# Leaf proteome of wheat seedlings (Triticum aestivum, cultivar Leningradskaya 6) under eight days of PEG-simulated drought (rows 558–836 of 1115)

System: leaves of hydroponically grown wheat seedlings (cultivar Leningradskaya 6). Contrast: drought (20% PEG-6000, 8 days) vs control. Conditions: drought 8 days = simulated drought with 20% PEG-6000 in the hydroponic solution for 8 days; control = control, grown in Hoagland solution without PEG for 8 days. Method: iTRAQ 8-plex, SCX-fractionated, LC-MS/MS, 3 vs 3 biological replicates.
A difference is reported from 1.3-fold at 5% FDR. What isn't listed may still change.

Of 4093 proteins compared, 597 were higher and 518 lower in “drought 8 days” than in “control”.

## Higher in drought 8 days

| id | protein | fold change |
| --- | --- | --- |
| LOC123090866 | DUF7734 domain-containing protein | 1.6x |
| LOC123113860 | Chaperonin-like RbcX protein | 1.6x |
| LOC123128329 | Dihydroorotate dehydrogenase domain-containing protein | 1.6x |
| LOC543496 | Phosphoglycerate kinase | 1.6x |
| A0A3B6C116 | Ataxin-2 C-terminal domain-containing protein | 1.6x |
| LOC123043246 | Stress-response A/B barrel domain-containing protein | 1.6x |
| A0A3B6B478 | Plant heme peroxidase family profile domain-containing protein | 1.6x |
| LOC123085272 | Clp R domain-containing protein | 1.6x |
| LOC123127185 | Glutaredoxin-dependent peroxiredoxin | 1.6x |
| LOC123045905 | 6 7-dimethyl-8-ribityllumazine synthase | 1.6x |
| rpl32 | Large ribosomal subunit protein bL32c | 1.6x |
| LOC123151337 | Glutathione peroxidase | 1.6x |
| LOC123146109 | Uncharacterized protein | 1.6x |
| A0A3B5YWS1 | Nascent polypeptide-associated complex subunit beta | 1.6x |
| LOC123111519 | Plastid lipid-associated protein/fibrillin conserved domain-containing protein | 1.6x |
| A0A3B6NHP5 | Flowering-promoting factor 1-like protein 3 | 1.6x |
| LOC123125963 | Plastid lipid-associated protein/fibrillin conserved domain-containing protein | 1.6x |
| LOC123046862 | Uncharacterized protein | 1.6x |
| LOC123064848 | Dirigent protein | 1.6x |
| CAMPLR22A2D_LOCUS1333 | Genome assembly chromosome: II | 1.5x |
| LOC123092990 | Mitochondrial processing peptidase beta subunit | 1.5x |
| LOC123139946 | Histone H2A | 1.5x |
| LOC123181917 | Peptide-N4-(N-acetyl-beta-glucosaminyl)asparagine amidase A | 1.5x |
| LOC123055942 | Uncharacterized protein | 1.5x |
| LOC123146174 | CBS domain-containing protein | 1.5x |
| A0A3B5YRG3 | Dehydroascorbate reductase | 1.5x |
| LOC123112790 | Probable 6-phosphogluconolactonase | 1.5x |
| Wrab17 | Group3 late embryogenesis abundant protein | 1.5x |
| A0A3B6C8P4 | Protein-L-isoaspartate O-methyltransferase | 1.5x |
| LOC543193 | Protein-L-isoaspartate O-methyltransferase | 1.5x |
| PCM | Protein-L-isoaspartate O-methyltransferase | 1.5x |
| LOC123183193 | DUF3143 domain-containing protein | 1.5x |
| LOC123187913 | Cytochrome c oxidase subunit | 1.5x |
| A0A3B6NVH4 | Uncharacterized protein | 1.5x |
| LOC123111796 | Uncharacterized protein | 1.5x |
| LOC123120489 | Uncharacterized protein | 1.5x |
| LOC542932 | ATP synthase subunit O mitochondrial | 1.5x |
| LOC123114328 | Uncharacterized protein | 1.5x |
| LOC123045213 | Ribosomal protein/NADH dehydrogenase domain-containing protein | 1.5x |
| LOC123157494 | Phytocyanin domain-containing protein | 1.5x |
| LOC123114022 | Uncharacterized protein | 1.5x |
| LOC123102625 | Lumazine-binding domain-containing protein | 1.5x |
| P00068 | Cytochrome c | 1.5x |
| LOC123191101 | Nudix hydrolase domain-containing protein | 1.5x |
| DHN14 | Dehydrin | 1.5x |
| A0A3B6ASA5 | Superoxide dismutase | 1.5x |
| A0A3B6SNC9 | 40S ribosomal protein S27 | 1.5x |
| LOC123097355 | 68 kDa protein HP68 | 1.5x |
| LOC123122030 | peptidylprolyl isomerase | 1.5x |
| LOC123087132 | peptidylprolyl isomerase | 1.5x |
| A0A3B6A3D9 | DnaJ homolog subfamily C member 2 | 1.5x |
| LOC123078997 | Glutaredoxin-dependent peroxiredoxin | 1.5x |
| LOC123103892 | AB hydrolase-1 domain-containing protein | 1.5x |
| LOC123122137 | 4-hydroxy-7-methoxy-3-oxo-3 4-dihydro-2H-1 4-benzoxazin-2-yl glucosidebeta-D-glucosidase | 1.5x |
| A0A3B6KTB3 | GRAM domain-containing protein | 1.5x |
| LOC123094596 | Uncharacterized protein | 1.5x |
| LOC542961 | Glutaredoxin domain-containing protein | 1.5x |
| LOC123046435 | EF-hand domain-containing protein | 1.5x |
| LOC123062336 | PsbP C-terminal domain-containing protein | 1.5x |
| LOC123190604 | Plastid lipid-associated protein/fibrillin conserved domain-containing protein | 1.5x |
| CAMPLR22A2D_LOCUS2439 | Genome assembly chromosome: II | 1.5x |
| A0A3B6B194 | PLAT domain-containing protein | 1.5x |
| A0A3B6BYG5 | peptidylprolyl isomerase | 1.5x |
| LOC123112655 | GRAM domain-containing protein | 1.5x |
| LOC123150058 | Nucleoside diphosphate kinase | 1.5x |
| A0A3B6C2M0 | Small nuclear ribonucleoprotein G | 1.5x |
| TRAES_3BF009600020CFD_c1 | NAD(P)H dehydrogenase (quinone) | 1.5x |
| TRAES_3BF021900080CFD_c1 | Uncharacterized protein | 1.5x |
| LOC123121517 | Uncharacterized protein | 1.5x |
| LOC543254 | Uncharacterized protein | 1.5x |
| CaM13-7A | Calmodulin | 1.5x |
| LOC123128356 | ATP synthase delta chain chloroplastic | 1.5x |
| LOC123112532 | Enoyl reductase (ER) domain-containing protein | 1.5x |
| LOC123191028 | Thioredoxin domain-containing protein | 1.5x |
| A0A3B6SQT2 | Uncharacterized protein | 1.5x |
| LOC123121237 | UBC core domain-containing protein | 1.5x |
| A0A3B6RMH6 | enoyl-[acyl-carrier-protein] reductase (NADH) | 1.5x |
| LOC123097326 | 40S ribosomal protein S28 | 1.5x |
| LOC123180543 | Fungal lipase-like domain-containing protein | 1.5x |
| TRAES_3BF065800050CFD_c1 | NADP-dependent oxidoreductase domain-containing protein | 1.5x |
| LOC123161513 | Dirigent protein | 1.5x |
| A0A3B6MV93 | Twin-arginine translocation signal domain-containing protein | 1.5x |
| LOC123160185 | Uncharacterized protein | 1.5x |
| LOC543355 | Glycine cleavage system H protein | 1.5x |
| LOC123165757 | Glycine zipper 2TM domain-containing protein | 1.5x |
| CAMPLR22A2D_LOCUS2785 | Genome assembly chromosome: II | 1.5x |
| LOC123145319 | Peptidase A1 domain-containing protein | 1.5x |
| LOC123093584 | NADH dehydrogenase [ubiquinone] 1 beta subcomplex subunit 7 | 1.5x |
| LOC123119132 | RRM domain-containing protein | 1.5x |
| LOC543245 | ADF-H domain-containing protein | 1.5x |
| LOC123063008 | Uncharacterized protein | 1.5x |
| LOC123181940 | Complex III subunit 9 | 1.5x |
| LOC123081552 | DUF7880 domain-containing protein | 1.5x |
| LOC123161889 | Photosystem II stability/assembly factor | 1.5x |
| A0A3B6EH38 | Uncharacterized protein | 1.5x |
| LOC778414 | USP family protein | 1.5x |
| LOC123098902 | Glutathione transferase | 1.5x |
| LOC123182113 | NmrA-like domain-containing protein | 1.5x |
| LOC123160258 | NADH dehydrogenase [ubiquinone] iron-sulfur protein 5 | 1.5x |
| LOC123121342 | Uncharacterized protein | 1.5x |
| LOC123139296 | Thioredoxin | 1.5x |
| LOC123077225 | Uncharacterized protein | 1.5x |
| LOC123188195 | Ribosome-recycling factor chloroplastic | 1.5x |
| LOC123145464 | ATP synthase delta chain chloroplastic | 1.5x |
| LOC123103266 | RRM domain-containing protein | 1.5x |
| LOC123182873 | Uncharacterized protein | 1.5x |
| LOC123125582 | chitinase | 1.5x |
| CAMPLR22A2D_LOCUS2002 | Mitochondrial pyruvate carrier | 1.5x |
| LOC123096691 | Ferritin | 1.5x |
| A0A3B6QC82 | Programmed cell death protein 4-like | 1.5x |
| A0A3B6FTI3 | ATP synthase epsilon chain mitochondrial | 1.5x |
| LOC123187597 | PspA/IM30 family protein | 1.5x |
| A0A3B6TT11 | EF-hand domain-containing protein | 1.5x |
| LOC123123505 | NAD(P)-binding domain-containing protein | 1.4x |
| LOC123139021 | Rieske domain-containing protein | 1.4x |
| LOC123085776 | ABC transporter domain-containing protein | 1.4x |
| PRX1 | Peroxiredoxin Q, chloroplastic | 1.4x |
| LOC123043824 | NAD(P)H dehydrogenase (quinone) | 1.4x |
| LOC123091195 | Protein FAM136A | 1.4x |
| LSM8 | U6 snRNA-associated Sm-like protein LSm8 | 1.4x |
| LOC123189649 | 6 7-dimethyl-8-ribityllumazine synthase | 1.4x |
| A0A3B6DGW0 | Sulfotransferase | 1.4x |
| LOC123080264 | RRM domain-containing protein | 1.4x |
| TRAES_3BF091100240CFD_c1 | Small ubiquitin-related modifier | 1.4x |
| LOC123187757 | Uncharacterized protein | 1.4x |
| TRAES_3BF074200070CFD_c1 | Transcription factor Pur-alpha 1 | 1.4x |
| TH254 | Histone H2A.4 | 1.4x |
| LOC123188700 | Prefoldin subunit 1 | 1.4x |
| LOC123167905 | NmrA-like domain-containing protein | 1.4x |
| A0A3B6CE00 | Plastid lipid-associated protein/fibrillin conserved domain-containing protein | 1.4x |
| LOC123085767 | Ycf54-like protein | 1.4x |
| LOC123138290 | Glycine cleavage system H protein | 1.4x |
| LOC123161310 | BolA-like protein | 1.4x |
| LOC123090986 | Uncharacterized protein | 1.4x |
| LOC123184181 | Association with the SNF1 complex (ASC) domain-containing protein | 1.4x |
| CAMPLR22A2D_LOCUS1134 | Cysteine proteinase inhibitor | 1.4x |
| LOC123151909 | GOLD domain-containing protein | 1.4x |
| LOC123148737 | Xyloglucan endotransglucosylase/hydrolase | 1.4x |
| LOC123044241 | Stress-response A/B barrel domain-containing protein | 1.4x |

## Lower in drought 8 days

| id | description | fold change |
| --- | --- | --- |
| LOC123062616 | S5 DRBM domain-containing protein | 1.5x |
| RPL3 | Ribosomal protein L3 | 1.5x |
| LOC123180621 | arginine--tRNA ligase | 1.5x |
| A0A1D6DIM8 | Obg-like ATPase 1 | 1.5x |
| CAMPLR22A2D_LOCUS5802 | Genome assembly chromosome: II | 1.5x |
| LOC123144536 | phosphoenolpyruvate carboxylase | 1.5x |
| LOC123135351 | FG-GAP repeat-containing protein | 1.5x |
| TUBA-1D | Tubulin alpha chain | 1.5x |
| LOC123112894 | Uncharacterized protein | 1.5x |
| LOC123164486 | T-complex protein 1 subunit delta | 1.5x |
| LOC780632 | Uncharacterized protein | 1.5x |
| LOC123044941 | valine--tRNA ligase | 1.4x |
| LOC123143712 | IQ domain-containing protein IQM3 | 1.4x |
| LOC123059791 | Uncharacterized protein | 1.4x |
| EFTS | Elongation factor Ts mitochondrial | 1.4x |
| LOC123182633 | protein-synthesizing GTPase | 1.4x |
| LOC123180312 | Long-chain-fatty-acid--CoA ligase | 1.4x |
| LOC123144044 | Clp R domain-containing protein | 1.4x |
| LOC123098046 | V-type proton ATPase subunit a | 1.4x |
| Acc-1 | acetyl-CoA carboxylase | 1.4x |
| CAMPLR22A2D_LOCUS2245 | asparagine--tRNA ligase | 1.4x |
| LOC123091163 | Clp R domain-containing protein | 1.4x |
| LOC123189099 | glycine--tRNA ligase | 1.4x |
| LOC123078196 | magnesium-protoporphyrin IX monomethyl ester (oxidative) cyclase | 1.4x |
| LOC123105767 | PABS domain-containing protein | 1.4x |
| LOC123165465 | 60S ribosomal protein L34 | 1.4x |
| LOC123122799 | Uncharacterized protein | 1.4x |
| A0A3B6ISZ5 | non-reducing end alpha-L-arabinofuranosidase | 1.4x |
| ANT-G1 | ADP,ATP carrier protein 1, mitochondrial | 1.4x |
| A0A3B6RIZ4 | NmrA-like domain-containing protein | 1.4x |
| LOC123136741 | Lipoxygenase | 1.4x |
| LOC123127794 | Tudor domain-containing protein | 1.4x |
| LOC123044249 | Uncharacterized protein | 1.4x |
| TRAES_3BF001300010CFD_c1 | tRNA-binding domain-containing protein | 1.4x |
| A0A3B6D567 | NADH:flavin oxidoreductase/NADH oxidase N-terminal domain-containing protein | 1.4x |
| LOC123065943 | Methyltransferase type 11 domain-containing protein | 1.4x |
| A0A3B6KRR4 | 60S ribosomal protein L4 C-terminal domain-containing protein | 1.4x |
| A0A3B6MSG9 | Eukaryotic translation initiation factor 3 subunit C | 1.4x |
| LOC123144619 | ABC1 atypical kinase-like domain-containing protein | 1.4x |
| LOC123077540 | valine--tRNA ligase | 1.4x |
| CAMPLR22A2D_LOCUS2285 | NADH dehydrogenase [ubiquinone] flavoprotein 1 mitochondrial | 1.4x |
| LOC100682428 | Calreticulin | 1.4x |
| LOC123187004 | Glycosyltransferase | 1.4x |
| LOC123181524 | Phagocyte signaling-impaired protein | 1.4x |
| A0A3B6C6A6 | Eukaryotic translation initiation factor 3 subunit H | 1.4x |
| LOC123060790 | Eukaryotic translation initiation factor 3 subunit L | 1.4x |
| psbB | Photosystem II CP47 reaction center protein | 1.4x |
| LOC123144837 | TOG domain-containing protein | 1.4x |
| TPL |  | 1.4x |
| A0A3B6MYC3 | Succinate dehydrogenase [ubiquinone] flavoprotein subunit mitochondrial | 1.4x |
| LOC123094083 | Alanine--tRNA ligase | 1.4x |
| LOC123191042 | Pyruvate kinase | 1.4x |
| LOC123111103 | alanine transaminase | 1.4x |
| LOC123157367 | DJ-1/PfpI domain-containing protein | 1.4x |
| A0A3B6SQ55 | Stromal processing peptidase chloroplastic | 1.4x |
| rpl20 | Large ribosomal subunit protein bL20c | 1.4x |
| A0A3B5Z4F2 | Chlorophyll a-b binding protein chloroplastic | 1.4x |
| LOC123148040 | Elongation factor 1-gamma 2 | 1.4x |
| LOC123085453 | Heat shock cognate 70 kDa protein | 1.4x |
| LOC123085497 | Cation-transporting P-type ATPase N-terminal domain-containing protein | 1.4x |
| LOC123121673 | NAD(P)H-quinone oxidoreductase subunit L chloroplastic | 1.4x |
| LOC123059348 | Beta-1 3-glucanase | 1.4x |
| GATB | Glutamyl-tRNA(Gln) amidotransferase subunit B chloroplastic/mitochondrial | 1.4x |
| LOC123092727 | Chorismate synthase | 1.4x |
| LOC123189215 | Nicotinate phosphoribosyltransferase | 1.4x |
| CAMPLR22A2D_LOCUS2420 | polyribonucleotide nucleotidyltransferase | 1.4x |
| LOC123132276 | Diaminopimelate decarboxylase | 1.4x |
| LOC123145806 | AAA+ ATPase domain-containing protein | 1.4x |
| TaALAD1a | Delta-aminolevulinic acid dehydratase | 1.4x |
| B5TQZ2 | Truncated hemoglobin Hb2a | 1.4x |
| LOC123133840 | 60S ribosomal protein L4 C-terminal domain-containing protein | 1.4x |
| LOC123079159 | MIP18 family-like domain-containing protein | 1.4x |
| A0A3B6JKE0 | lipoyl(octanoyl) transferase | 1.4x |
| LOC123147773 | Uncharacterized protein | 1.4x |
| LOC123156072 | Tr-type G domain-containing protein | 1.4x |
| LOC123189087 | Clp R domain-containing protein | 1.4x |
| LOC543105 | Carboxypeptidase | 1.4x |
| rps14 | Small ribosomal subunit protein uS14c | 1.4x |
| GATA | Glutamyl-tRNA(Gln) amidotransferase subunit A chloroplastic/mitochondrial | 1.4x |
| LOC123119833 | Phenylalanyl-tRNA synthetase | 1.4x |
| LOC123145370 | Peptidase S49 domain-containing protein | 1.4x |
| LOC123144386 | Aminopeptidase | 1.4x |
| LOC123143960 | Ubiquitin thioesterase OTU | 1.4x |
| LOC123164936 | Mg-protoporphyrin IX chelatase | 1.4x |
| LOC123149625 | DNA damage-binding protein 1 | 1.4x |
| LOC123188990 | 40S ribosomal protein S8 | 1.4x |
| A0A3B6JL49 | Argininosuccinate lyase | 1.4x |
| LOC123086285 | Alanine--tRNA ligase | 1.4x |
| LOC123086146 | CCT-theta | 1.4x |
| LOC123135422 | Nitrate reductase | 1.4x |
| LOC123061722 | Alpha-amylase | 1.4x |
| A0A3B5XWQ2 | Cytochrome b | 1.4x |
| LOC123093467 | cysteine--tRNA ligase | 1.4x |
| LOC123106148 | 4a-hydroxytetrahydrobiopterin dehydratase | 1.4x |
| NHO1-2A | glycerol kinase | 1.4x |
| LOC123095587 | Ribosomal protein | 1.4x |
| LOC123144749 | 4-hydroxy-3-methylbut-2-en-1-yl diphosphate synthase | 1.4x |
| GAPN | NADP-dependent glyceraldehyde-3-phosphate dehydrogenase | 1.4x |
| LOC123157027 | peptidylprolyl isomerase | 1.4x |
| LOC123072515 | HP domain-containing protein | 1.4x |
| LOC123129049 | T-complex protein 1 subunit zeta | 1.4x |
| LOC123071288 | SUF system FeS cluster assembly SufBD N-terminal domain-containing protein | 1.4x |
| A0A3B6TYD9 | isoleucine--tRNA ligase | 1.4x |
| LOC123045886 | Haloacid dehalogenase-like hydrolase domain-containing protein | 1.4x |
| LOC123096447 | UDP-glucose 6-dehydrogenase | 1.4x |
| LOC123104546 | Photolyase/cryptochrome alpha/beta domain-containing protein | 1.4x |
| LOC123145687 | Mitochondrial phosphate transporter | 1.4x |
| LOC123145713 | serine--tRNA ligase | 1.4x |
| LOC123180962 | 3-ketoacyl-CoA thiolase | 1.4x |
| LOC123187161 | peptidylprolyl isomerase | 1.4x |
| LOC123135982 | Uncharacterized protein | 1.4x |
| LOC543120 | Actin | 1.4x |
| LOC123137379 | Glucose-6-phosphate 1-dehydrogenase | 1.4x |
| LOC123105238 | Photosystem I reaction center subunit III | 1.4x |
| LOC123122708 | Uncharacterized protein | 1.4x |
| LOC123061060 | Aconitate hydratase | 1.4x |
| BMY1 | Beta-amylase Tri a 17 | 1.4x |
| LOC123138457 | Ferredoxin--nitrite reductase chloroplastic | 1.4x |
| LOC732707 | Ribulose bisphosphate carboxylase/oxygenase activase chloroplastic | 1.4x |
| LOC123122392 | 3-dehydroquinate synthase domain-containing protein | 1.4x |
| CAMPLR22A2D_LOCUS496 | Genome assembly chromosome: II | 1.4x |
| LOC123165837 | Histidine kinase/HSP90-like ATPase domain-containing protein | 1.4x |
| LOC123104663 | Glycosyltransferase | 1.4x |
| LOC542963 | 40S ribosomal protein S3a | 1.4x |
| LOC123188976 | Importin N-terminal domain-containing protein | 1.4x |
| LOC123156757 | Ribonucleoside-diphosphate reductase | 1.4x |
| LOC123138368 | Methionine aminopeptidase | 1.4x |
| LOC123132517 | 4-coumarate--CoA ligase | 1.4x |
| LOC123086426 | NAD-dependent epimerase/dehydratase domain-containing protein | 1.4x |
| TRAES_3BF030400050CFD_c1 | Translin-associated protein X | 1.4x |
| LOC123139035 | assimilatory sulfite reductase (ferredoxin) | 1.4x |
| LOC123097662 | Uncharacterized protein | 1.4x |
| A0A3B6NQQ3 | Metal-dependent protein hydrolase | 1.4x |
| A0A3B6DII0 | 26S proteasome non-ATPase regulatory subunit 1 homolog | 1.4x |
| LOC123080244 | proline--tRNA ligase | 1.4x |
| LOC123189229 | Dihydrolipoyl dehydrogenase | 1.4x |
| A0A3B6HYJ8 | Methylthioribose-1-phosphate isomerase | 1.4x |
| LOC123144543 | Myb-like domain-containing protein | 1.4x |
| Pr-1-4 | Pathogenesis-related protein 1 | 1.4x |
| TEF1 | Elongation factor 1-alpha | 1.4x |